Rps27 (Small ribosomal subunit protein eS27), Mus musculus (entries 1 to 195 of 391)

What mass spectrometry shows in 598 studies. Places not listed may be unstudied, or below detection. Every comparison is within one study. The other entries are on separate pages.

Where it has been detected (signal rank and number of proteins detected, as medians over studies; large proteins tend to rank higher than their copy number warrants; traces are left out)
- pancreatic cancer organoids: no. 86 of 5100 (1 study)
- Paneth cells (Mus musculus with Salmonella enterica): no. 96 of 4600 (1 study)
- Paneth cells: no. 100 of 4600 (1 study)
- C2C12 cells: no. 150 of 7200 (1 study)
- cultured microglia: no. 160 of 7000 (1 study)
- spinal cord stem cell cultures: no. 190 of 7700 (1 study)
- small cell lung cancer cells: no. 160 of 5700 (1 study)
- mast cells: no. 190 of 6600 (1 study)
- BMA3.1A7 cells: no. 170 of 5500 (1 study)
- marginal zone B cells: no. 170 of 4900 (1 study)
- splenic marginal zone B cells: no. 170 of 4900 (1 study)
- posterior presomitic mesoderm: no. 210 of 7400 (1 study)
- head: no. 180 of 5800 (1 study)
- anterior presomitic mesoderm: no. 230 of 7500 (1 study)
- J774A.1 cells: no. 220 of 5900 (1 study)
- cortical GFP-negative cells: no. 200 of 4700 (1 study)
- 3T3-L1 adipocytes: no. 140 of 2200 (1 study)
- tenocytes: no. 240 of 6200 (1 study)
- Neuro-2a cells: no. 180 of 3500 (3 studies, 70 to 770)
- Pfa1 embryonic fibroblasts: no. 140 of 1900 (1 study)
- BV-2 cells: no. 240 of 6000 (5 studies, 77 to 510)
- somites: no. 270 of 7500 (1 study)
- lung adenocarcinoma cells: no. 240 of 5500 (1 study)
- leukemia stem cells: no. 260 of 6100 (2 studies, 170 to 350)
- CD4+ T cells: no. 270 of 6600 (6 studies, 54 to 1100)
- CD8+ T cells: no. 250 of 5700 (11 studies, middle half 220 to 360)
- cardiac outflow tract: no. 270 of 6200 (1 study)
- MPC3 cells: no. 180 of 2500 (1 study)
- pluripotent stem cells: no. 300 of 7000 (1 study)
- spinal cord macrophages: no. 340 of 8400 (1 study)
- pancreatic cancer cells: no. 320 of 7100 (1 study)
- mIMCD-3 cells: no. 270 of 5100 (2 studies, 64 to 480)
- pancreas: no. 340 of 7400 (2 studies, 260 to 430)
- forebrain excitatory neurons: no. 280 of 4700 (1 study)
- Hoxb8 progenitor cells: no. 290 of 4800 (1 study)
- activated splenocytes: no. 300 of 5000 (1 study)
- stomach: no. 370 of 7700 (3 studies, 220 to 1500)
- neuroblastoma tumor: no. 390 of 8200 (2 studies, 220 to 550)
- IMG microglial cells: no. 400 of 7700 (2 studies, 390 to 400)
- GT1-7 cells: no. 280 of 3700 (1 study)
- retinal progenitor cells: no. 320 of 4700 (1 study)
- peritoneal macrophages: no. 400 of 6800 (1 study)
- prostate: no. 280 of 3100 (2 studies, 110 to 440)
- liver-recruited macrophages: no. 340 of 4600 (1 study)
- neural stem cells: no. 330 of 4000 (3 studies, 170 to 660)
- kidney medullary cells: no. 350 of 4200 (1 study)
- immortalized bone marrow-derived macrophages: no. 370 of 4800 (4 studies, 190 to 1200)
- hepatoma cells: no. 510 of 8600 (1 study)
- MutuDC cells: no. 440 of 6400 (1 study)
- RIL-175 cells: no. 240 of 1900 (1 study)
- bone marrow inflammatory monocytes: no. 460 of 6700 (1 study)
- bone marrow: no. 520 of 7600 (2 studies, 300 to 740)
- primary neurons: no. 580 of 9200 (1 study)
- adipose tissue: no. 510 of 6500 (1 study)
- hematopoietic stem cells: no. 450 of 4900 (2 studies, 370 to 520)
- gonadal white adipocytes: no. 560 of 7600 (1 study)
- intestinal epithelial cells: no. 550 of 7300 (1 study)
- calvarial osteoblasts: no. 460 of 4800 (1 study)
- bone marrow monocytes: no. 430 of 4100 (1 study)
- fetal liver HSPCs: no. 420 of 3800 (1 study)
- gastruloids: no. 490 of 5000 (1 study)
- Hepa 1-6 cells: no. 550 of 6100 (2 studies, 230 to 870)
- bone marrow-derived macrophages (Mus musculus with Mycobacterium avium): no. 330 of 2100 (1 study)
- Th2 cells: no. 600 of 7200 (2 studies, 490 to 710)
- pancreatic islets: no. 530 of 5500 (5 studies, 360 to 1400)
- embryonic stem cells: no. 510 of 4900 (21 studies, middle half 320 to 1000)
- skin: no. 550 of 5500 (2 studies, 170 to 930)
- immortalized macrophages: no. 430 of 3400 (2 studies, 260 to 610)
- blastocyst: no. 480 of 4200 (5 studies, 330 to 1600)
- small intestine: no. 580 of 6000 (2 studies, 540 to 610)
- spleen: no. 630 of 7000 (10 studies, middle half 470 to 760)
- lung tumor-derived cells: no. 320 of 1800 (1 study)
- thymus: no. 670 of 7800 (3 studies, 660 to 1000)
- blood myeloid cells: no. 600 of 6000 (1 study)
- embryonic fibroblasts: no. 530 of 4700 (23 studies, middle half 220 to 1100)
- Y1 cells: no. 450 of 3400 (1 study)
- osteoclasts: no. 460 of 3400 (1 study)
- intestinal organoids: no. 540 of 4600 (3 studies, 450 to 590)
- abscess interface (Mus musculus with Staphylococcus aureus): no. 380 of 2200 (1 study)
- testis: no. 760 of 8400 (5 studies, 640 to 1300)
- circle of Willis: no. 530 of 4000 (1 study)
- Pfa1 cells: no. 540 of 4100 (1 study)
- thoracic aorta: no. 760 of 7900 (1 study)
- oocytes: no. 510 of 3600 (5 studies, 120 to 1600)
- glomerulus: no. 690 of 6200 (2 studies, 370 to 1000)
- γδT17 cells: no. 690 of 6100 (1 study)
- brainstem: no. 630 of 5000 (2 studies, 250 to 1000)
- morula: no. 510 of 3300 (3 studies, 360 to 1000)
- neural progenitor cells: no. 570 of 4000 (2 studies, 480 to 660)
- cortical neurons: no. 630 of 4800 (4 studies, 250 to 2700)
- kidney abscess (Mus musculus with Staphylococcus aureus): no. 420 of 2100 (1 study)
- RAW264.7 cells: no. 570 of 3800 (6 studies, 190 to 1300)
- RAW264.7 cells (Mus musculus with Streptococcus suis): no. 490 of 2800 (1 study)
- natural killer cells: no. 630 of 4600 (1 study)
- cerebellum: no. 560 of 3600 (7 studies, 230 to 1500)
- back skin: no. 560 of 3600 (1 study)
- T cells: no. 700 of 5100 (4 studies, 190 to 1100)
- bone marrow neutrophils: no. 620 of 4000 (3 studies, 580 to 1600)
- CT26 cells: no. 460 of 2100 (1 study)
- intestine: no. 880 of 7600 (3 studies, 420 to 1100)
- subcutaneous adipose tissue: no. 800 of 6200 (2 studies, 670 to 940)
- T-cell blasts: no. 670 of 4100 (1 study)
- MIN6 cells: no. 570 of 3000 (1 study)
- NIH-3T3 cells: no. 740 of 4900 (7 studies, 370 to 1100)
- cancer-associated fibroblasts: no. 790 of 5500 (1 study)
- CLU177 cells: no. 680 of 4100 (1 study)
- ovary: no. 900 of 6900 (2 studies, 620 to 1200)
- lineage-negative bone marrow cells: no. 690 of 4000 (1 study)
- colon: no. 660 of 3700 (8 studies, middle half 570 to 750)
- embryonic cerebral cortex: no. 860 of 6200 (2 studies, 390 to 1300)
- cecum: no. 720 of 4200 (1 study)
- AML12 cells: no. 690 of 3900 (2 studies, 340 to 1000)
- gastric epithelial cells: no. 740 of 4400 (1 study)
- LM3 cells: no. 850 of 5800 (1 study)
- mini-oocytes: no. 890 of 6000 (1 study)
- bone marrow pro/pre-B cells: no. 750 of 4200 (1 study)
- left ventricle: no. 830 of 4800 (5 studies, 740 to 2000)
- intestinal juice: no. 240 of 370 (1 study)
- retina: no. 850 of 4500 (12 studies, middle half 700 to 1300)
- round spermatids: no. 930 of 5200 (1 study)
- soleus muscle: no. 900 of 4800 (3 studies, 820 to 2000)
- C2C12 myotubes: no. 800 of 3800 (3 studies, 590 to 1000)
- splenic CD4+ T cells: no. 540 of 1700 (1 study)
- right ventricle: no. 920 of 4800 (4 studies, 700 to 1500)
- cytotoxic T cells: no. 1100 of 6600 (5 studies, 260 to 1400)
- reticulocytes: no. 600 of 2000 (1 study)
- iKras PDAC cells: no. 960 of 5100 (1 study)
- hypothalamus: no. 840 of 3900 (7 studies, 340 to 1200)
- mesangial cells: no. 790 of 3500 (1 study)
- gastrocnemius muscle: no. 860 of 4100 (3 studies, 810 to 1800)
- skeletal muscle fibers: no. 550 of 1700 (2 studies, 280 to 820)
- macrophages: no. 1000 of 5500 (2 studies, 490 to 1500)
- muscle satellite cells: no. 700 of 2700 (1 study)
- spermatogonia: no. 960 of 4600 (1 study)
- small mesenteric artery: no. 470 of 1100 (1 study)
- large intestine: no. 1200 of 7300 (1 study)
- middle cerebral artery: no. 470 of 1100 (1 study)
- tendon: no. 630 of 1900 (2 studies, 120 to 1100)
- spinal cord: no. 840 of 3400 (4 studies, 300 to 1700)
- cerebral cortex: no. 1100 of 5400 (10 studies, middle half 640 to 1800)
- Hoxb8-derived neutrophils: no. 920 of 3900 (1 study)
- kidney tubules: no. 1200 of 6100 (2 studies, 1000 to 1300)
- saliva: no. 780 of 2700 (1 study)
- glomerular endothelial cells: no. 950 of 4000 (1 study)
- astrocytes: no. 1300 of 6800 (2 studies, 1200 to 1300)
- microglia: no. 1200 of 5600 (10 studies, middle half 540 to 1200)
- lung: no. 1200 of 6300 (13 studies, middle half 460 to 1900)
- full-grown oocytes: no. 950 of 3800 (2 studies, 830 to 1100)
- embryo: no. 1200 of 5400 (2 studies, 170 to 2200)
- aorta: no. 1000 of 4000 (4 studies, 950 to 1200)
- cultured hippocampal neurons: no. 1100 of 4400 (1 study)
- kidney glomerulus: no. 1500 of 8800 (1 study)
- brown adipose tissue: no. 1100 of 4500 (6 studies, 730 to 1600)
- hepatocytes: no. 1200 of 4900 (4 studies, 310 to 4100)
- motor cortex: no. 760 of 2100 (1 study)
- heart: no. 1100 of 4200 (17 studies, middle half 900 to 1500)
- visceral adipose tissue: no. 1300 of 6300 (2 studies, 720 to 1900)
- spleen B cells: no. 1300 of 5900 (2 studies, 690 to 1900)
- cortical projection neurons: no. 640 of 1400 (1 study)
- hippocampal graft (Homo sapiens with Mus musculus): no. 1500 of 7600 (1 study)
- tail tendon: no. 810 of 2300 (1 study)
- quadriceps muscle: no. 1100 of 4200 (2 studies, 860 to 1300)
- ileum (Mus musculus with Schistosoma mansoni): no. 560 of 1100 (1 study)
- liver: no. 1200 of 4800 (64 studies, middle half 850 to 1700)
- ileum: no. 630 of 1400 (2 studies, 520 to 740)
- hippocampal neurons: no. 1500 of 7300 (2 studies, 510 to 2400)
- fibroblasts: no. 1500 of 7900 (1 study)
- splenic red pulp macrophages: no. 1400 of 6400 (1 study)
- preosteoclasts: no. 1300 of 5600 (1 study)
- colon (Mus musculus with Citrobacter rodentium): no. 1200 of 4700 (1 study)
- cortical thymic epithelial cells: no. 960 of 2900 (1 study)
- bone marrow-derived macrophages: no. 1300 of 5600 (8 studies, middle half 400 to 1600)
- lymph node T cells: no. 1500 of 7000 (1 study)
- neocortex: no. 1300 of 5100 (1 study)
- TtT/GF cells: no. 800 of 2000 (1 study)
- kidney: no. 1400 of 5600 (16 studies, middle half 940 to 1700)
- flexor digitorum brevis muscle: no. 760 of 1700 (1 study)
- skeletal muscle: no. 1100 of 3700 (10 studies, middle half 900 to 1300)
- sciatic nerve: no. 1300 of 4500 (3 studies, 700 to 2100)
- corpus callosum: no. 1300 of 4500 (1 study)
- forepaw: no. 1100 of 3500 (1 study)
- granulosa cells: no. 1100 of 3200 (1 study)
- skin fibroblasts: no. 1400 of 5400 (1 study)
- extensor digitorum longus muscle: no. 790 of 1600 (1 study)
- jejunum: no. 1500 of 5400 (3 studies, 44 to 1600)
- epididymal white adipose tissue: no. 1400 of 4800 (3 studies, 1200 to 1900)
- cortical astrocytes: no. 690 of 1200 (1 study)
- brain: no. 1500 of 5300 (23 studies, middle half 880 to 1900)
- EpH4 cells: no. 870 of 1800 (1 study)
- pulmonary artery smooth muscle cells: no. 960 of 2200 (1 study)
- cardiac endothelial cells: no. 950 of 2100 (1 study)
- primary myoblasts: no. 1500 of 5000 (2 studies, 420 to 2500)
- pericytes: no. 1500 of 5000 (1 study)
- kidney cortex: no. 860 of 1700 (2 studies, 610 to 1100)
- brain endothelial cells: no. 1300 of 3700 (4 studies, 830 to 1500)